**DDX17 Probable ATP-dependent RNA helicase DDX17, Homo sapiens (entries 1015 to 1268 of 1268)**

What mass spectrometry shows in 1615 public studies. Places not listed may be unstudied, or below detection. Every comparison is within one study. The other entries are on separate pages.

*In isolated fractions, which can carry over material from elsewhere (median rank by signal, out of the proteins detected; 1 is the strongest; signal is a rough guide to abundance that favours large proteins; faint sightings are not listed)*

* pancreatic cancer cell lines, culture medium	#530 of 4100 (1 study)
* HUVEC, culture medium	#460 of 3100 (1 study)
* HBEC34-KT cells, culture medium	#590 of 5000 (1 study)
* 16HBE14o- cells, microvesicles	#510 of 3800 (1 study)
* MOLM-13 cells, mitochondria	#380 of 2100 (1 study)
* MCF-7 cells, extracellular vesicles	#410 of 2400 (2 studies, 320 to 510)
* MDS-L cells, nucleus	#420 of 2400 (1 study)
* coronary artery endothelial cells, nucleus	#290 of 1200 (1 study)
* fibroblasts, organelles	#700 of 6700 (1 study)
* HEK293 cells, polysome fractions 9-10	#460 of 2900 (1 study)
* SEM cells, cell surface	#420 of 2400 (1 study)
* neutrophils, cytosol	#340 of 1500 (1 study)
* RPMI 8226 cells, cell surface	#470 of 2900 (2 studies, 370 to 570)
* MIA PaCa-2 cells, membranes	#420 of 2300 (1 study)
* BV-173 cells, cell surface	#440 of 2500 (1 study)
* lung cancer cell lines, culture medium	#570 of 4100 (1 study)
* KOPN-8 cells, cell surface	#410 of 2100 (1 study)
* HEK293 cells, mitochondria	#740 of 6900 (3 studies, 390 to 800)
* AGS cells, extracellular vesicles (Homo sapiens with Helicobacter pylori)	#360 of 1600 (1 study)
* C-33 A cells, cytoplasm	#440 of 2300 (1 study)
* DiFi cells, extracellular nanoparticles	#330 of 1300 (1 study)
* HT-29 cells, extracellular vesicles	#450 of 2300 (1 study)
* TOM-1 cells, cell surface	#450 of 2300 (1 study)
* colorectal cancer cell lines, culture medium	#600 of 4100 (1 study)
* JEG-3 cells, extracellular vesicles	#380 of 1600 (1 study)
* WI-26 fibroblasts, culture medium	#420 of 2000 (1 study)
* metastatic melanoma tissue, extracellular vesicles	#740 of 6000 (1 study)
* U2OS cells, microtubule-enriched residue	#510 of 2800 (1 study)
* OE21 cells, culture medium	#340 of 1200 (1 study)
* SW480 cells, culture medium	#470 of 2200 (1 study)
* AMO-1 cells, cell surface	#520 of 2600 (3 studies, 500 to 740)
* HEK293T cells, extracellular vesicles	#500 of 2300 (4 studies, 430 to 620)
* HUVEC, extracellular matrix deposit	#420 of 1700 (1 study)
* Jurkat cells, SMA-resistant membranes	#400 of 1500 (1 study)
* 3D bone model, culture medium	#490 of 2300 (1 study)
* Caco-2 cells, culture medium	#480 of 2100 (2 studies, 420 to 540)
* MDA-MB-231 cells, culture medium	#550 of 2700 (1 study)
* cancer-associated fibroblasts, culture medium	#690 of 4100 (1 study)
* pancreatic cancer cell lines, nucleus	#570 of 2800 (1 study)
* COLO 205 cells, culture medium	#530 of 2200 (1 study)
* PANC-1 cells, culture medium	#590 of 2800 (1 study)
* liver, low-speed pellet	#670 of 3600 (1 study)
* iPSC-derived astrocytes, extracellular vesicles (Homo sapiens with JC polyomavirus)	#670 of 3600 (1 study)
* RKO cells, culture medium	#530 of 2200 (1 study)
* fibroblasts, organelles (Homo sapiens with Murine respirovirus)	#920 of 6700 (1 study)
* middle frontal gyrus, membranes	#460 of 1700 (1 study)
* MIA PaCa-2 cells, culture medium	#580 of 2600 (2 studies, 560 to 600)
* SH-SY5Y cells, extracellular neuromelanin-like granules	#500 of 1900 (1 study)
* HEK293 cells, cytosol	#690 of 3500 (1 study)
* Caco-2 cells, membranes	#600 of 2600 (1 study)
* MM.1S cells, cell surface	#640 of 2900 (1 study)
* brain, sarkosyl-insoluble fraction	#600 of 2500 (1 study)
* breast adipose tissue, extracellular vesicles	#580 of 2300 (1 study)
* T128 cells, cell surface	#640 of 2800 (1 study)
* MEG-01 cells, secretome	#590 of 2300 (1 study)
* MDA-MB-231 cells, sheddome supernatant	#550 of 2100 (1 study)
* LAPC-4 cells, extracellular vesicles	#920 of 5600 (1 study)
* HS-5 cells, culture medium	#550 of 1900 (1 study)
* myeloma plasma cells, cell surface	#570 of 2000 (1 study)
* angular gyrus, sarkosyl-insoluble fraction	#1100 of 7500 (1 study)
* retina, lysis buffer extract	#870 of 4400 (1 study)
* HCT116 cells, culture medium	#650 of 2400 (2 studies, 580 to 710)
* liver, microsomes	#820 of 3800 (1 study)
* HEK293F cells, cytosol	#720 of 2900 (1 study)
* induced pluripotent stem cells, mitochondria-enriched membranes	#770 of 3300 (1 study)
* retinal pigment epithelium, mitochondria-enriched fraction	#870 of 4100 (1 study)
* liver, RIPA-soluble fraction	#640 of 2200 (1 study)
* U937 cells, culture medium	#620 of 2100 (1 study)
* HT-29 cells, culture medium	#630 of 2200 (1 study)
* foreskin fibroblasts, cytoplasm	#1100 of 5900 (1 study)
* HEK293F cells, microsomes	#840 of 3500 (1 study)
* HEK293F cells, cytoplasm	#1100 of 5700 (1 study)
* bronchial epithelial cells, mucus	#890 of 4000 (1 study)
* HEK293T cells, mitochondria	#740 of 2700 (1 study)
* PC-3 cells, membranes	#960 of 4600 (1 study)
* HCT116 cells, mitochondria	#750 of 2700 (1 study)
* BxPC-3 cells, culture medium	#730 of 2600 (1 study)
* 16HBE14o- cells, microvesicles (Homo sapiens with Mycobacteroides abscessus)	#1000 of 4500 (1 study)
* nasal epithelial cells, mucus	#1000 of 4000 (1 study)
* retina, RIPA buffer extract	#1100 of 4600 (1 study)
* iPSC-derived astrocytes, culture medium	#930 of 3100 (1 study)
* iPSC-derived astrocytes, extracellular vesicles	#1000 of 3600 (1 study)
* SK-N-BE(2)-C cells, plasma membrane	#1300 of 4900 (1 study)
* Huh7 cells, cytoplasm	#1600 of 5700 (1 study)
* LS1034 cells, culture medium	#1700 of 5700 (1 study)

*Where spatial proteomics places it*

* nucleus	U2OS cells, NCI-H1568 cells, NCI-H1975 cells, NCI-H2009 cells, NCI-H727 cells, MRC-5 cells, fibroblasts, liver, HEK293 cells, SGBS adipocytes, SGBS preadipocytes, HCT116 cells

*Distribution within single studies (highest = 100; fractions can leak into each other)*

* embryoid bodies 100, induced pluripotent stem cells 76, foreskin fibroblasts 51
* embryoid bodies 100, embryonic stem cells 81, foreskin fibroblasts 55
* embryoid bodies 100, embryonic stem cells 88, foreskin fibroblasts 56
* A-498 cells 100, ACHN cells 86, Caki-2 cells 84, ECRF24 cells 83, down to Caki-1 cells 48
* KG-1a cells 100, ME-1 cells 92, Kasumi-1 cells 89, OCI-AML5 cells 81, down to MM6 cells 47
* induced pluripotent stem cells 100, iPSC-derived endothelial cells 33, HUVEC 30
* HEK293T cells 100, Jurkat cells 94, CAL-33 cells 71, SK-N-AS cells 44
* stromal vascular fraction 100, white adipose tissue 57, adipocytes 35
* HEK293T cells 100, U2OS cells 75, RPE1 cells 75, HCT116 cells 55
* SW1990 cells 100, HPAC cells 67, AsPC-1 cells 63, Panc 10.05 cells 60, down to MIA PaCa-2 cells 53
* Hep3B cells 100, HepG2 cells 78, PH5CH-LTm cells 72, Huh-6 cells 71, down to SNU-387 cells 49
* PANC-1 cells 100, PANC-1 and stellate cell co-culture 99, pancreatic stellate cells 12
* IGROV1 cells 100, OVSAHO cells 92, CaOV3 cells 82, KURAMOCHI cells 82, down to NIH:OVCAR-3 cells 36
* fractions of neural stem cells: nucleus 100, cytosol 29, whole 28
* fractions of HEK293T cells: whole 100, microsomes 62, REEP5-positive ER membrane vesicles 33
* fractions of MDA-MB-231 cells: small extracellular vesicles 100, blebbisomes 35, large extracellular vesicles 25, motile vesicles 20

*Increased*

* 7 days storage vs immediate processing, citrate tube [large extracellular vesicles isolated from blood plasma of healthy adults]: quantified only in Citrate 7 d (n=3)
* CHIR99021 vs untreated [concentrated conditioned medium of human bone marrow-derived multipotent stromal cells cultured in serum-free medium]: 1.6-fold (n=4)
* CHIR99021 plus IFN-gamma vs untreated [concentrated conditioned medium of human bone marrow-derived multipotent stromal cells cultured in serum-free medium]: 1.8-fold (n=4)
* triple-negative breast tumor vs matched adjacent non-tumor tissue [surgically resected breast tissue from patients with triple-negative breast cancer]: 1.7-fold (n=9)
* colon tumour vs non-tumour mucosa [extracellular vesicles isolated from the interstitium of human colon tissue]: 1.9-fold (n=10)
* embryoid bodies vs iPSCs [embryoid bodies differentiated from human hi12 iPSCs vs human hi12 induced pluripotent stem cells]: 1.3-fold (n=3)
* Q-VD-OPh vs DMSO vehicle [normal human epidermal keratinocytes cultured from neonatal foreskin]: 1.7-fold (n=3)
* Httex1 72Q vs Httex1 16Q [urea-soluble insoluble fraction of human HEK293 cells transfected with huntingtin exon 1 constructs]: 3.4-fold (n=3)
* YME1L siRNA vs control siRNA, in wild type [mitochondria isolated from human HEK293 cells]: 1.6-fold (n=3)
* chronic heat stress 39 °C for 4 days vs 37 °C, Hsp90α knockout [human HEK293T cells]: 1.5-fold (n=3)
* HNF4A DNA-binding domain deletion vs wild type, at day 16 [immature hepatocytes (day 16 of differentiation) derived from human embryonic stem cells]: 1.7-fold (n=4)
* iPSC 201B7 vs parental dermal fibroblasts [human induced pluripotent stem cells 201B7 vs human dermal fibroblasts HDF1388 in culture]: 2-fold (n=3)
* aneurysm tissue without thrombus vs control aorta [infrarenal abdominal aorta tissue from human adults]: 2.1-fold (n=5)
* JC polyomavirus infection (day 14) vs mock infection [small extracellular vesicles from the supernatant of human iPSC-derived astrocytes]: 2.3-fold (n=4)
* JC polyomavirus infection (day 21) vs mock infection [small extracellular vesicles from the supernatant of human iPSC-derived astrocytes]: 4.2-fold (n=4)
* JC polyomavirus infection (day 28) vs mock infection [small extracellular vesicles from the supernatant of human iPSC-derived astrocytes]: 7.7-fold (n=4)
* TNFα and IL-1β stimulation (14 days) vs unstimulated [small extracellular vesicles from the supernatant of human iPSC-derived astrocytes]: 4.4-fold (n=5)
* day 5 vs day 0 of doxycycline-induced NGN3 differentiation [human NGN3-inducible iPSC-derived neurons (NGN3m line) differentiated in culture]: 1.7-fold (n=3)
* day 4 of differentiation vs day 0 iPSCs [human Ff-I01 iPSCs differentiated into hepatocyte-like cells in 2D culture]: 1.4-fold (n=2)
* day 7 of differentiation vs day 0 iPSCs [human Ff-I01 iPSCs differentiated into hepatocyte-like cells in 2D culture]: 1.8-fold (n=3)
* day 9 of differentiation vs day 0 iPSCs [human Ff-I01 iPSCs differentiated into hepatocyte-like cells in 2D culture]: 1.5-fold (n=3)
* day 11 of differentiation vs day 0 iPSCs [human Ff-I01 iPSCs differentiated into hepatocyte-like cells in 2D culture]: 1.5-fold (n=3)
* day 13 of differentiation vs day 0 iPSCs [human Ff-I01 iPSCs differentiated into hepatocyte-like cells in 2D culture]: 1.3-fold (n=3)
* polyomavirus BK nephropathy vs stable graft function control [formalin-fixed paraffin-embedded kidney transplant biopsies from patients]: 4.6-fold (n=5, technical repeats)
* differentiation day 1 (24 h) vs proliferating myoblasts (day -1) [immortalized human KM155C25 skeletal muscle satellite cells]: 1.3-fold (n=3)
* hepatocellular carcinoma tumor vs adjacent non-tumor tissue [liver tissue from patients with hepatocellular carcinoma]: 1.8-fold (n=124)
* lymphocyte-rich hepatocellular carcinoma vs adjacent normal tissue [formalin-fixed paraffin-embedded liver tissue from patients with hepatocellular carcinoma]: 1.6-fold (n=13)
* large cell neuroendocrine carcinoma vs adenocarcinoma [early-stage non-small cell lung cancer tumours]: 1.3-fold (n=10)
* 100 nM crenolanib vs DMSO control [extracellular vesicles secreted by human MOLM-14 acute myeloid leukemia cells]: 1.3-fold (n=3)
* acinar cell carcinoma vs normal [formalin-fixed paraffin-embedded pancreas tissue from people]: 1.6-fold (n=9)
* pancreatoblastoma vs normal [formalin-fixed paraffin-embedded pancreas tissue from people]: 1.9-fold (n=9)
* synovial sarcoma vs undifferentiated pleomorphic sarcoma [formalin-fixed paraffin-embedded soft tissue sarcoma tumours from patients]: 2-fold (n=8)
* Pladienolide B (1.5 nM, 48 h) vs untreated [human SW620 colorectal adenocarcinoma cells]: 1.3-fold (n=3)
* semantic dementia vs non-demented controls [laser-microdissected grey matter of temporal cortex from human post-mortem brain]: 1.7-fold (n=22)
* Sertoli cell only syndrome vs obstructive azoospermia with normal spermatogenesis [formalin-fixed paraffin-embedded testis biopsies from men with azoospermia]: 2.5-fold (n=9)
* TNF plus cycloheximide (24 h) vs before treatment [culture supernatant of human THP-1 cells]: 2-fold (n=4)
* TNF plus Smac mimetic plus IDN-6556 (3 h) vs untreated [culture supernatant of human U937 cells]: 1.8-fold (n=4)
* TNF plus Smac mimetic plus IDN-6556 (7 h) vs untreated [culture supernatant of human U937 cells]: 2.3-fold (n=4)

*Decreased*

* osteogenic induction for 14 days vs growth medium (day 0), mock control cells [human ASC/TERT1 adipose-derived mesenchymal stem cells carrying an empty vector]: 1.5-fold (n=3)
* EBV infection (4 days) vs uninfected [primary B cells isolated from human peripheral blood and cultured]: 1.4-fold (n=3)
* EBV infection (7 days) vs uninfected [primary B cells isolated from human peripheral blood and cultured]: 1.3-fold (n=3)
* EBV infection (14 days) vs uninfected [primary B cells isolated from human peripheral blood and cultured]: 1.3-fold (n=3)
* TWS119 (7 µmol/L) vs DMSO [chronically stimulated human primary CD8+ T cells expanded in culture]: 1.6-fold (n=3)
* cortical organoids (BrainPhys medium) vs undifferentiated iPSCs [10-week cortical organoids differentiated from human induced pluripotent stem cells vs human induced pluripotent stem cells (UCLiOO017-A-1 line)]: 1.9-fold (n=3)
* conversion into adipocyte-like cells vs non-converted fibroblasts [normal human dermal fibroblasts cultured in vitro]: 1.8-fold (n=6)
* 3D bioreactor vs 2D plate culture, exomeres [conditioned medium of human DiFi colorectal cancer cells]: 6.4-fold (n=3)
* 3D bioreactor vs 2D plate culture, supermeres [conditioned medium of human DiFi colorectal cancer cells]: quantified only in Supermere 2D (n=3)
* cerebral amyloid angiopathy vs non-demented controls (Braak 0-3) [frontal cortex tissue homogenates from human donors]: 1.6-fold (n=5)
* cysteine-free medium vs complete medium (24 h) [human HEK293T cells]: 1.6-fold (n=4)
* day 20 of HC3X differentiation vs day 0 undifferentiated [human induced pluripotent stem cells undergoing hepatogenic differentiation]: 1.9-fold (n=4)
* ionizing radiation-induced senescence vs proliferating cells [human hTERT RPE-1 retinal pigment epithelial cells]: 1.6-fold (n=4)
* poliovirus (3 h) vs mock [polysomes isolated from human Huh7 cells]: 2.7-fold (n=3)
* poliovirus (4 h) vs mock [polysomes isolated from human Huh7 cells]: 2.7-fold (n=3)
* differentiation time point 10 vs time point 1 [human iPSC-derived NGN2-induced glutamatergic neurons]: 2.3-fold (n=2)
* day 40 neurons vs undifferentiated iPSCs [human iPSC-derived NGN2-induced glial-free excitatory neurons (igNeurons) differentiated from iPSCs]: 2.3-fold (n=3)
* day 60 vs day 5 of maturation, cTnC D65A mutant [human iPSC-derived cardiomyocytes]: 2.5-fold (n=3)
* iPSC-derived endothelial cells (day 21) vs undifferentiated iPSCs [human iPSC-derived endothelial cells vs human induced pluripotent stem cells]: 2.6-fold (n=3)
* day 17 of differentiation vs day 0 [human induced pluripotent stem cells differentiated into keratinocytes in culture]: 1.5-fold (n=5)
* day 21 of differentiation vs day 0 iPSCs [human Ff-I01 iPSCs differentiated into hepatocyte-like cells in 2D culture]: 1.5-fold (n=3)
* chronic BRAF-inhibitor resistant vs parental, both DMSO-treated [human K029A melanoma cells]: 1.3-fold (n=3)
* ATP6V1E1 knockdown vs non-targeting control [lysosomes isolated by Lyso-IP from human K562 CRISPRi cells (total lysosomal extract)]: 1.7-fold (n=3)
* CL1-5 cell line vs CL1-0 cell line [membrane proteins from human lung adenocarcinoma cell lines]: 2.9-fold (n=3)
* M1 macrophages vs monocytes [monocyte-derived myeloid cells from healthy human blood donors vs monocytes from healthy human blood donors]: 1.5-fold (n=3)
* palbociclib (7 days) vs DMSO, in serum-containing medium [human MDA-MB-231 breast cancer cells]: 1.8-fold (n=2)
* palbociclib (7 days) vs DMSO, serum-free medium for the last 24 h [human MDA-MB-231 breast cancer cells]: 1.6-fold (n=3)
* formalin-fixed paraffin-embedded vs fresh frozen preservation [WHO grade I meningioma tumour tissue from patients]: 1.6-fold (n=8)
* day 18 vs day 0 of neuronal induction, 3D culture [human ReNcell neural stem cells differentiated into neurons]: 1.4-fold (n=2)
* enlarged cells vs contact-inhibited cells, both in palbociclib for 6 days [human RPE1 cells arrested in G1 with palbociclib]: 1.3-fold (n=3)
* 6 h recovery vs no recovery after 1.75 mM formaldehyde, wild type [DNA-cross-linked proteins purified (PxP) from human RPE1 cells]: 3.1-fold (n=3)
* 500 nM decitabine vs untreated [human SKOV3-IP1 ovarian cancer cells]: 1.7-fold (n=3)
* chronic vs acute stimulation at day 8 [in vitro stimulated primary human T cells]: 1.5-fold (n=3)
* osteoblastic vs osteolytic prostate cancer bone metastasis [decalcified lumbar vertebral cancellous bone from human cadavers]: 1.4-fold (n=14)
* aging vs control [human WI-38 fibroblast cells]: 1.8-fold

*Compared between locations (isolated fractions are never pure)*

* embryonal carcinoma cells vs foreskin fibroblasts [Homo sapiens]: 1.5-fold higher (n=3)
* late vs early endosomes, infected without amphotericin B [Homo sapiens A549 cells]: 1.5-fold lower (n=3)
* primary adipocytes vs stromal vascular fraction [Homo sapiens]: 2.9-fold lower (n=7)
* density fraction 4 (endo-lysosomal-enriched EVs) vs fraction 1 (plasma membrane-enriched EVs) [extracellular vesicles isolated by density gradient from postmortem brain tissue of individuals with Alzheimer's disease]: 1.9-fold lower (n=8)
* nucleus vs cytosol, resting cells [Homo sapiens CD4+ T cells]: 3.6-fold higher (n=3)
* nucleus vs cytoplasm in mock-infected cells [Homo sapiens cultured cells]: 26-fold higher (n=4)
* supermeres vs extracellular vesicle pellet, 2D culture [conditioned medium of human DiFi colorectal cancer cells]: 3-fold lower (n=3)
* exomeres vs extracellular vesicle pellet, 3D culture [conditioned medium of human DiFi colorectal cancer cells]: 6.9-fold lower (n=3)
* supermeres vs extracellular vesicle pellet, 3D culture [conditioned medium of human DiFi colorectal cancer cells]: quantified only in EV pellet 3D (n=3)
* embryonic stem cells vs foreskin fibroblasts [Homo sapiens]: 1.9-fold higher (n=3)
* fibroblasts vs iPSCs [Homo sapiens]: 1.4-fold lower (n=3)
* foreskin fibroblasts vs H9 embryonic stem cells [Homo sapiens]: 1.5-fold lower (n=3)
* foreskin fibroblasts vs HS980 embryonic stem cells [Homo sapiens]: 1.6-fold lower (n=3)
* nuclear vs cytoplasmic fraction, mock-infected [Homo sapiens foreskin fibroblasts]: 3.6-fold higher (n=3)
* HCT116 vs HCT15 cells, both with BSA vehicle [Homo sapiens]: 2.2-fold lower (n=6)
* nuclear fraction vs cytoplasmic fraction [Homo sapiens HEK293F cells]: 22-fold higher (n=4)
* microsomes vs cell lysate [human HEK293T cells expressing cleavable epitope-tagged REEP5]: 1.6-fold lower (n=3)
* microsomes vs cell lysate [human HEK293T cells expressing cleavable epitope-tagged SEC61b]: 1.7-fold lower (n=3)
* HUVECs vs iPSCs [Homo sapiens]: 3.1-fold lower (n=3)
* neurites vs somata, wild-type ZNF804A [Homo sapiens iPSC-derived cortical neurons]: 2.8-fold lower (n=5)
* KURAMOCHI vs NIHOVCAR3 cells [Homo sapiens]: 2.1-fold higher (n=6)
* CD44-negative GLAST-negative oligodendrocyte-like cells vs CD44-positive GLAST-positive astrocyte-like cells [sorted cells of the IDH1-mutant astrocytoma-derived line LGG275 after growth factor withdrawal]: 1.7-fold higher (n=3)
* blood vessels vs alveoli [laser-microdissected formalin-fixed paraffin-embedded lung sections from people with idiopathic pulmonary fibrosis]: 1.8-fold lower (n=3)
* MCF-7 vs HEK293 cells [Homo sapiens]: 2-fold lower (n=3)
* MoVes vs small EVs [extracellular vesicles from human MDA-MB-231 breast cancer cells]: 4.8-fold lower (n=3)
* nucleus vs whole cell input [human neural stem cells]: 3.2-fold higher (n=4)
* nucleus vs cytosol [human neural stem cells]: 3.5-fold higher (n=4)
* stroma vs tumor epithelium [Homo sapiens]: 1.8-fold lower (n=15)
* RKO cells vs iPSCs [Homo sapiens]: 1.6-fold lower (n=3)
* spinal cord vs cerebral cortex [formalin-fixed paraffin-embedded mid-gestation human fetal brain tissue (14-16 gestational weeks)]: 2.3-fold lower (n=6)
* visceral vs subcutaneous adipose tissue [Homo sapiens]: 1.5-fold higher (n=32)
* whole adipose tissue vs stromal vascular fraction [Homo sapiens]: 1.7-fold lower (n=7)

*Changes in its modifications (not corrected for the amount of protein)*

* K109 acetylation (Q92841): MS-275 (3 µM, 6 h) vs untreated [human HAP1 cells]: 1.5-fold higher (n=3)
* K109 acetylation (Q92841): MS-275 (3 µM, 24 h) vs untreated [human HAP1 cells]: 1.8-fold higher (n=3)
* K109 acetylation (Q92841): HDAC3 knockout with catalytically inactive HDAC3 vs wild type [human HAP1 cells]: 1.6-fold higher (n=3)
* K428 acetylation (Q92841): HDAC3 knockout with catalytically inactive HDAC3 vs wild type [human HAP1 cells]: 1.5-fold higher (n=3)
* S571 phosphorylation (Q92841): 10% serum (10 min) vs untreated [human BT-474 cells]: 4.2-fold higher (n=4)
* S571 phosphorylation (Q92841): 10% serum (10 min) vs untreated [human cardiac myocytes (HCM) in culture]: 12-fold higher (n=4)
* S571 phosphorylation (Q92841): 10% serum (10 min) vs untreated [human DLD-1 cells]: 98-fold higher (n=4)
* S571 phosphorylation (Q92841): 10% serum (10 min) vs untreated [human HaCaT cells]: 35-fold higher (n=4)
* S571 phosphorylation (Q92841): 10% serum (10 min) vs untreated [human HepG2 cells]: 4-fold higher (n=4)
* S571 phosphorylation (Q92841): 10% serum (10 min) vs untreated [human ML-1 cells]: 3.7-fold higher (n=4)
* S571 phosphorylation (Q92841): additional 10% serum (10 min) vs untreated [human SU-DHL-4 cells]: 4.8-fold higher (n=4)
* S572 phosphorylation (Q92841): 10% serum (10 min) vs untreated [human DLD-1 cells]: 9.4-fold lower (n=4)
* S599 phosphorylation (Q92841): 30 min anti-IgM stimulation vs unstimulated, both with DMSO solvent [human BL-2 Burkitt lymphoma cells]: 2-fold higher (n=2)
* S599 phosphorylation (Q92841): MRTX1257 (24 h) vs DMSO [human NCI-H358 lung cancer cells]: 1.7-fold lower (n=4)
* S599 phosphorylation (Q92841): activation for 15 min vs unstimulated [human Jurkat T cells]: 1.8-fold higher (n=3)
* S599 phosphorylation (Q92841): vvDD-IL2 vaccinia virus infection vs mock [human PANC-1 pancreatic carcinoma cells]: 1.9-fold higher (n=4)
* S599 phosphorylation (Q92841): okadaic acid vs untreated [human retinal pigment epithelial cells]: 2-fold higher (n=3)
* S599 phosphorylation (Q92841): 4 days vs 0 min of differentiation [human pluripotent stem cells differentiating into cerebral organoids]: 1.4-fold higher (n=4)
* S599 phosphorylation (Q92841): 8 days vs 0 min of differentiation [human pluripotent stem cells differentiating into cerebral organoids]: 1.6-fold higher (n=4)
* S601 phosphorylation (Q92841): vvDD-IL2 vaccinia virus infection vs mock [human PANC-1 pancreatic carcinoma cells]: 2.1-fold higher (n=4)
* S601 phosphorylation (A0A1W2PQ51): DYRK1A(WT)-SFB overexpression vs parental [human RPE-1 retinal pigment epithelial cells]: 2.3-fold lower (n=4)
* S601 phosphorylation (A0A1W2PQ51): kinase-dead DYRK1A(K188R)-SFB vs wild-type DYRK1A-SFB overexpression [human RPE-1 retinal pigment epithelial cells]: 2.7-fold higher (n=4)
* S603 phosphorylation (A0A1W2PQ51): DYRK1A(WT)-SFB overexpression vs parental [human RPE-1 retinal pigment epithelial cells]: 1.7-fold lower (n=4)
* S603 phosphorylation (A0A1W2PQ51): kinase-dead DYRK1A(K188R)-SFB vs wild-type DYRK1A-SFB overexpression [human RPE-1 retinal pigment epithelial cells]: 1.4-fold higher (n=4)
* S606 phosphorylation (Q92841): 4 days vs 0 min of differentiation [human pluripotent stem cells differentiating into cerebral organoids]: 1.4-fold higher (n=4)
* S606 phosphorylation (Q92841): 8 days vs 0 min of differentiation [human pluripotent stem cells differentiating into cerebral organoids]: 1.5-fold higher (n=4)
* S64 phosphorylation (Q92841): hypoxia and glucose deprivation vs normoxia and glucose-replete [human 5637 bladder cancer cells]: 2.3-fold lower (n=3)
* S64 phosphorylation (Q92841): 10% serum (10 min) vs untreated [human cardiac myocytes (HCM) in culture]: 5.4-fold higher (n=4)
* S64 phosphorylation (Q92841): 10% serum (10 min) vs untreated [human HaCaT cells]: 3.3-fold higher (n=4)
* S64 phosphorylation (Q92841): Salmonella infection for 2 h vs 30 min [human HCT116 cells]: 2.7-fold lower (n=3)
* S64 phosphorylation (Q92841): 10% serum (10 min) vs untreated [human MIA PaCa-2 cells]: 3.9-fold higher (n=4)
* S64 phosphorylation (Q92841): z-VAD-FMK added to carfilzomib vs carfilzomib alone [human MM.1S multiple myeloma cells]: 1.8-fold higher (n=3)
* S64 phosphorylation (Q92841): okadaic acid vs untreated [human retinal pigment epithelial cells]: 3.2-fold higher (n=3)
* S64 phosphorylation (Q92841): differentiated adipocytes (solvent) vs preadipocytes [differentiated human SGBS adipocytes at day 12 vs human SGBS preadipocytes]: quantified only in preadipocytes (n=4)
* S64 phosphorylation (Q92841): LB-100 (4 µM, 12 h) vs untreated [human SW-480 colorectal adenocarcinoma cells]: 2-fold higher (n=4)
* S64 phosphorylation (Q92841): lipid-tethered Siglec-9 glycopolypeptide vs vehicle, both with LPS for 5 min [CMAS knockout THP-1 macrophages stimulated with LPS]: 2.6-fold higher (n=3)
* S671 phosphorylation (Q92841): okadaic acid vs untreated [human retinal pigment epithelial cells]: 2.4-fold higher (n=3)
* S672 phosphorylation (Q92841): 10% serum (10 min) vs untreated [human ML-1 cells]: 19-fold higher (n=4)
* S672 phosphorylation (Q92841): okadaic acid vs untreated [human retinal pigment epithelial cells]: 1.5-fold higher (n=3)
* S672 phosphorylation (Q92841): DYRK1B-SFB overexpression (doxycycline, 36 h) vs DYRK1B control line [human RPE1 epithelial cells]: 1.8-fold higher (n=2)
* S675 phosphorylation (Q92841): cisplatin for 24 h vs untreated, V5-CT45 cells [human OVCAR5 ovarian cancer cells]: quantified only in CT45 cisplatin 24h (n=4)
* S676 phosphorylation (Q92841): copanlisib (24 h) vs vehicle control (24 h) [human pancreatic ductal adenocarcinoma cells]: 4.3-fold lower (n=3)
* S676 phosphorylation (Q92841): copanlisib plus subasumstat (24 h) vs vehicle control (24 h) [human pancreatic ductal adenocarcinoma cells]: 2.7-fold lower (n=3)
* S680 phosphorylation (Q92841): vvDD-IL2 vaccinia virus infection vs mock [human PANC-1 pancreatic carcinoma cells]: 2.4-fold higher (n=4)
* T55 phosphorylation (Q92841): okadaic acid vs untreated [human retinal pigment epithelial cells]: 1.8-fold higher (n=3)
* Y75 phosphotyrosine (Q92841): BTK L528W vs wild-type BTK, both DMSO-treated [human TMD8 lymphoma cells expressing BTK]: 2.3-fold lower (n=2)
* Y75 phosphotyrosine (Q92841): pirtobrutinib vs DMSO in wild-type BTK cells [human TMD8 lymphoma cells expressing BTK]: 2.1-fold lower (n=2)